Gallus gallus NUP107, Nuclear pore complex protein [A0A3Q2UD87]

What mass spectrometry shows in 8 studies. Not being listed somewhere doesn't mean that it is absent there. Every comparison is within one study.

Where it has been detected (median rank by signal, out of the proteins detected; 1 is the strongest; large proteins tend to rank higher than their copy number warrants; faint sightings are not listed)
- bursa of Fabricius (Gallus gallus with Reticuloendotheliosis virus) [no. 870 of 5600 (1 study)]
- DT40 cells [no. 850 of 5100 (2 studies, 830 to 860)]
- chondrogenic micromass culture [no. 1100 of 5900 (1 study)]
- midbrain [no. 1600 of 5800 (1 study)]
- brain [no. 2600 of 6300 (1 study)]
- liver [no. 3600 of 5300 (1 study)]

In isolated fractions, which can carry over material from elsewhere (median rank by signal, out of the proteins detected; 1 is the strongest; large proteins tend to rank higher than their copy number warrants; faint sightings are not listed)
- DT40 cells, chromatin [no. 590 of 4200 (1 study)]

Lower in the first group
- day 15 vs day 1 of chondrogenic culture [chondrogenic micromass cultures from chicken embryonic limb bud chondroprogenitor cells]: 2.2× (n=3)
- day 6 vs day 1 of chondrogenic culture [chondrogenic micromass cultures from chicken embryonic limb bud chondroprogenitor cells]: 2.2× (n=3)

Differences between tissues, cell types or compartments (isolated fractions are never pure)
- migrasomes (collagen) vs cell body [Gallus gallus embryo cells]: 1.6× lower (n=3)
- migrasomes (trypsin) vs cell body [Gallus gallus embryo cells]: 1.6× lower (n=2)